## Afg3l2 – Mitochondrial inner membrane m-AAA protease component AFG3L2 in Mus musculus (entries 1 to 221 of 443)

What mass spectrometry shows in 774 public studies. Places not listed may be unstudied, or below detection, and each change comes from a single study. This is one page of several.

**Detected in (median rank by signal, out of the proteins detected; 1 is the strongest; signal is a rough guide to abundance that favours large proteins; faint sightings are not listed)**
- N9 microglia  #160 of 6300 (1 study)
- late 2-cell embryo  #180 of 5200 (2 studies, 150 to 200)
- late 1-cell embryo  #180 of 5200 (2 studies, 160 to 210)
- diaphragm  #250 of 6100 (1 study)
- colon epithelium (Mus musculus with Citrobacter rodentium)  #270 of 6300 (1 study)
- colon epithelial cells  #250 of 4700 (5 studies, 220 to 2800)
- 8-cell embryo  #200 of 1900 (4 studies, 180 to 220)
- 4-cell embryo  #200 of 1700 (4 studies, 190 to 220)
- MII oocytes  #310 of 3800 (4 studies, 170 to 420)
- thalamus  #470 of 8800 (1 study)
- morula  #250 of 2400 (4 studies, 200 to 450)
- 1-cell embryo  #230 of 2000 (2 studies, 160 to 290)
- left ventricle  #350 of 4700 (6 studies, 280 to 1300)
- right ventricle  #360 of 4800 (4 studies, 320 to 1400)
- KP-1 cells  #320 of 3600 (1 study)
- full-grown oocytes  #300 of 3200 (2 studies, 230 to 370)
- gastric epithelial cells  #360 of 4400 (1 study)
- 2-cell embryo  #240 of 1800 (2 studies, 190 to 290)
- KPK cells  #340 of 3700 (1 study)
- NSC-34 cells  #450 of 6300 (1 study)
- blastocyst  #380 of 4200 (5 studies, 250 to 780)
- left atrium  #450 of 5300 (2 studies, 420 to 480)
- lymph node T cells  #520 of 7000 (1 study)
- Y1 cells  #370 of 3400 (1 study)
- femur  #510 of 6200 (1 study)
- cortical astrocytes  #530 of 6500 (1 study)
- prefrontal cortex  #500 of 5600 (4 studies, 400 to 700)
- right atrium  #490 of 5500 (2 studies, 480 to 500)
- cultured hippocampal neurons  #470 of 4400 (1 study)
- heart infarct border zone  #400 of 2900 (1 study)
- metaphase II oocytes  #300 of 1600 (1 study)
- pelvis  #580 of 6100 (1 study)
- LLC cells  #550 of 5500 (1 study)
- forearm bone  #600 of 6400 (1 study)
- germinal vesicle oocytes  #460 of 3800 (2 studies, 280 to 640)
- forebrain  #700 of 7600 (1 study)
- spermatogonia  #620 of 5900 (2 studies, 390 to 860)
- oocytes  #360 of 2000 (8 studies, middle half 250 to 410)
- heart left ventricle  #440 of 2900 (7 studies, 140 to 620)
- brown adipose tissue  #510 of 3800 (12 studies, middle half 420 to 590)
- mini-oocytes  #640 of 6000 (1 study)
- sperm  #560 of 4200 (3 studies, 390 to 600)
- heart  #510 of 3400 (37 studies, middle half 310 to 580)
- calvaria  #600 of 4600 (1 study)
- kidney tubules  #700 of 6100 (2 studies, 620 to 770)
- intestinal epithelial cells  #790 of 7300 (1 study)
- hepatoma cells  #890 of 8600 (1 study)
- cardiomyocytes  #380 of 1600 (4 studies, 270 to 480)
- Purkinje cells  #500 of 2600 (1 study)
- B cells  #820 of 6000 (3 studies, 710 to 1700)
- ventral tegmental area  #600 of 3200 (1 study)
- muscle  #620 of 3500 (2 studies, 480 to 770)
- spermatocytes  #880 of 7000 (1 study)
- MH22a cells  #840 of 6300 (1 study)
- ML-1 cells  #900 of 7000 (1 study)
- striatum  #780 of 5200 (8 studies, middle half 640 to 940)
- distal colon  #850 of 6000 (1 study)
- small intestine epithelium  #720 of 4200 (2 studies)
- adipose tissue  #920 of 6500 (1 study)
- large intestine  #980 of 7300 (1 study)
- kidney  #870 of 5100 (27 studies, middle half 460 to 1100)
- lung fibroblasts  #1000 of 7100 (1 study)
- proximal colon  #940 of 5900 (1 study)
- cerebral cortex  #850 of 4800 (14 studies, middle half 780 to 1300)
- submandibular gland  #770 of 3900 (1 study)
- soleus muscle  #840 of 4500 (6 studies, 720 to 1600)
- Th17 cells  #850 of 4600 (2 studies, 420 to 1300)
- Th2 cells  #1100 of 7200 (2 studies, 770 to 1400)
- tendon  #780 of 3600 (1 study)
- B16-F10 cells  #1100 of 7400 (1 study)
- skeletal muscle fibers  #510 of 1500 (3 studies, 310 to 560)
- Neuro-2a cells  #1100 of 6900 (3 studies, 1100 to 2700)
- hepatocytes  #830 of 3900 (5 studies, 300 to 2400)
- muscle-tendon junction  #780 of 3400 (1 study)
- bone marrow inflammatory monocytes  #1100 of 6700 (1 study)
- spinal cord stem cell cultures  #970 of 4900 (1 study)
- B16 cells  #1000 of 5600 (1 study)
- frontal cortex  #1000 of 5400 (2 studies, 660 to 1400)
- ileum  #1100 of 6100 (1 study)
- intestinal crypts  #860 of 3800 (2 studies, 480 to 1200)
- activated CD4+ T cells  #980 of 4600 (2 studies, 760 to 1200)
- cytotoxic T cells  #1200 of 6600 (5 studies, 1100 to 1600)
- hippocampus  #970 of 4400 (39 studies, middle half 730 to 1200)
- oocytes and preimplantation embryos  #750 of 2600 (1 study)
- embryo head  #1300 of 7400 (1 study)
- aorta  #980 of 4400 (3 studies, 210 to 1400)
- reprogrammed hepatocytes  #910 of 3800 (1 study)
- extensor digitorum longus muscle  #860 of 3400 (2 studies, 780 to 950)
- neural retina  #1200 of 6200 (2 studies, 620 to 1800)
- skeletal muscle  #870 of 3300 (15 studies, middle half 550 to 1200)
- brain  #1000 of 4700 (44 studies, middle half 590 to 1400)
- dentate gyrus  #940 of 3800 (2 studies, 810 to 1100)
- cardiac outflow tract  #1200 of 6200 (1 study)
- alveolar type 2 cells  #970 of 3700 (1 study)
- testis  #1100 of 5200 (9 studies, middle half 940 to 1600)
- γδT17 cells  #1200 of 6100 (1 study)
- olfactory bulb  #970 of 3600 (3 studies, 710 to 1300)
- osteoclasts  #940 of 3400 (1 study)
- spleen B cells  #1300 of 5900 (2 studies, 1200 to 1300)
- fibroblasts  #1300 of 6400 (2 studies, 760 to 1800)
- kidney glomerulus  #1500 of 8800 (1 study)
- mixed forebrain culture  #950 of 3300 (1 study)
- hippocampal neurons  #1400 of 7300 (2 studies, 1300 to 1500)
- IMG microglial cells  #1400 of 7700 (2 studies, 920 to 2000)
- cecum  #1100 of 4200 (1 study)
- glomeruli  #1600 of 9700 (1 study)
- corpus callosum  #1200 of 5100 (2 studies, 880 to 1500)
- hypothalamus  #1100 of 3900 (9 studies, middle half 990 to 1300)
- sublingual gland  #1100 of 3900 (1 study)
- spleen  #1400 of 6300 (12 studies, middle half 1300 to 1900)
- intestine  #1500 of 7600 (3 studies, 470 to 2100)
- Ba/F3 cells  #1300 of 5300 (2 studies, 1100 to 1500)
- gonadal adipose tissue  #1400 of 6400 (1 study)
- circle of Willis  #1100 of 4000 (1 study)
- pancreatic islets  #1300 of 5700 (6 studies, 720 to 1600)
- intestinal crypt (Paneth cell-enriched)  #560 of 1000 (1 study)
- C2C12 myotubes  #1300 of 5400 (2 studies, 700 to 1900)
- activated splenocytes  #1300 of 5000 (1 study)
- intestinal organoids  #1200 of 4600 (3 studies, 840 to 1600)
- liver sinusoidal endothelial cells  #1400 of 6500 (1 study)
- bone marrow  #1400 of 6200 (3 studies, 1400 to 2000)
- thoracic aorta  #1600 of 7900 (1 study)
- small intestine  #1400 of 6000 (2 studies, 940 to 1900)
- GT1-7 cells  #1100 of 3700 (1 study)
- retina  #1100 of 3800 (14 studies, middle half 820 to 1600)
- liver  #1300 of 4800 (83 studies, middle half 780 to 1600)
- stomach  #1600 of 7700 (3 studies, 1100 to 2000)
- intestinal smooth muscle  #580 of 960 (1 study)
- cortical neurons  #1300 of 5200 (8 studies, middle half 1100 to 1500)
- podocytes  #1400 of 5500 (2 studies, 1100 to 1600)
- cortex  #1200 of 4200 (3 studies, 1100 to 1700)
- embryo  #1400 of 5400 (2 studies, 250 to 2500)
- nucleus accumbens  #1100 of 3600 (2 studies, 850 to 1400)
- aortic arch  #830 of 1900 (2 studies, 720 to 950)
- tenocytes  #1500 of 6200 (1 study)
- primary hepatocytes  #1300 of 4900 (2 studies, 1300 to 1400)
- intestinal villus  #620 of 1000 (1 study)
- muscle stem cells  #1500 of 5900 (2 studies, 1300 to 1700)
- kidney (Mus musculus with Mouse kidney parvovirus)  #890 of 2100 (1 study)
- natural killer cells  #1300 of 4600 (2 studies, 1100 to 1500)
- jejunum  #1300 of 4500 (4 studies, 680 to 1900)
- E0771 cells  #1500 of 6000 (1 study)
- mesangial cells  #1200 of 3500 (1 study)
- BV-2 cells  #1600 of 6000 (5 studies, 880 to 1700)
- tibialis anterior muscle  #900 of 2000 (3 studies, 860 to 980)
- blood progenitor cells  #1800 of 8300 (1 study)
- immortalized macrophages  #1200 of 3400 (2 studies, 970 to 1400)
- cortico-hippocampal neurons  #1200 of 3800 (1 study)
- peritoneal exudate cells  #1400 of 4700 (1 study)
- CD4+ T cells  #1700 of 7100 (7 studies, 400 to 3500)
- RAW264.7 cells  #1500 of 5300 (3 studies, 1200 to 1600)
- LM3 cells  #1600 of 5800 (1 study)
- flexor digitorum brevis muscle  #840 of 1700 (1 study)
- glomerulus  #1300 of 4200 (5 studies, 560 to 2600)
- gastruloids  #1500 of 5000 (1 study)
- primary neurons  #2000 of 9200 (1 study)
- gonadal white adipocytes  #1800 of 7600 (1 study)
- activated B cells  #1900 of 7800 (2 studies, 1700 to 2000)
- cerebellum  #1300 of 3600 (11 studies, middle half 910 to 1400)
- Paneth cells  #1400 of 4600 (1 study)
- ovary  #1800 of 6900 (2 studies, 1300 to 2200)
- T cells  #1700 of 6100 (3 studies, 860 to 2200)
- cortical neurons (Mus musculus with West Nile virus)  #1500 of 4800 (1 study)
- forebrain excitatory neurons  #1500 of 4700 (1 study)
- Paneth cells (Mus musculus with Salmonella enterica)  #1500 of 4600 (1 study)
- RIL-175 cells  #950 of 1900 (1 study)
- colon absorptive progenitor cells  #880 of 1600 (1 study)
- peritoneal mast cells  #1500 of 4700 (1 study)
- naive CD8+ T cells  #1500 of 4700 (2 studies, 1400 to 1600)
- round spermatids  #1700 of 6100 (2 studies, 780 to 2700)
- cortical GFP-negative cells  #1500 of 4700 (1 study)
- glomerular endothelial cells  #1400 of 4000 (1 study)
- peritoneal macrophages  #1800 of 6800 (1 study)
- dorsal root ganglion  #2000 of 7900 (3 studies, 520 to 2400)
- MIN6 cells  #1700 of 5600 (2 studies, 1600 to 1800)
- preosteoclasts  #1700 of 5600 (1 study)
- pancreatic epithelial cells  #1700 of 5400 (1 study)
- reticulocytes  #1000 of 1900 (1 study)
- CD8+ T cells  #1800 of 6500 (14 studies, middle half 1500 to 2200)
- immortalized bone marrow-derived macrophages  #1500 of 4300 (4 studies, 1200 to 1800)
- naive CD4+ T cells  #1400 of 3800 (3 studies, 1400 to 1900)
- preCFU-E bone marrow progenitors  #1500 of 4400 (1 study)
- embryonic stem cells  #1600 of 5000 (25 studies, middle half 1500 to 2100)
- CGR8 cells  #1800 of 6000 (1 study)
- embryonic fibroblasts  #1900 of 6400 (21 studies, middle half 1500 to 2500)
- marginal zone B cells  #1700 of 4900 (1 study)
- splenic marginal zone B cells  #1700 of 4900 (1 study)
- blood basophils  #1400 of 3700 (1 study)
- lung adenocarcinoma cells  #1800 of 5500 (1 study)
- inhibitory forebrain neurons  #1500 of 3800 (1 study)
- skin fibroblasts  #1800 of 5400 (1 study)
- colon  #1400 of 3300 (12 studies, middle half 960 to 1500)
- triceps brachii muscle  #1100 of 2000 (1 study)
- gastrocnemius muscle  #1400 of 3400 (5 studies, 1000 to 1800)
- macrophages  #1800 of 5500 (2 studies, 1700 to 2000)
- cecal submucosal edema  #1100 of 2100 (1 study)
- BMA3.1A7 cells  #1800 of 5500 (1 study)
- bone marrow-derived macrophages  #1900 of 6100 (9 studies, middle half 1400 to 2100)
- spinal cord neural stem cells  #1800 of 5400 (1 study)
- medial prefrontal cortex  #1200 of 2400 (1 study)
- brainstem  #1800 of 5000 (2 studies, 1600 to 1900)
- brain endothelial cells  #1600 of 4300 (5 studies, 1000 to 2700)
- splenic red pulp macrophages  #2000 of 6400 (1 study)
- MEF cells  #1800 of 5100 (1 study)
- lymph node fibroblastic reticular cells  #1300 of 2800 (1 study)
- 3T3-L1 adipocytes  #1200 of 2200 (1 study)
- EpH4 cells  #1100 of 1800 (1 study)
- NIH-3T3 cells  #1900 of 5300 (6 studies, 1000 to 3000)
- spinal cord  #1500 of 3300 (5 studies, 940 to 2100)
- bone marrow-derived dendritic cells (Mus musculus with Murine coronavirus)  #1300 of 2600 (1 study)
- lung  #2000 of 5700 (18 studies, middle half 1400 to 2500)
- pluripotent stem cells  #2200 of 7000 (1 study)
- pulmonary artery smooth muscle cells  #1200 of 2200 (1 study)
- skin  #1900 of 5400 (2 studies, 1700 to 2200)
- aortic root  #1300 of 2400 (1 study)
- preMegE bone marrow progenitors  #1700 of 4200 (1 study)
- pancreas  #2200 of 7000 (3 studies, 1400 to 2400)
- hematopoietic progenitor cells  #2200 of 6600 (1 study)
- colon (Mus musculus with Citrobacter rodentium)  #1800 of 4700 (1 study)
- colon enterocytes  #1000 of 1500 (1 study)
- kidney medullary cells  #1700 of 4200 (1 study)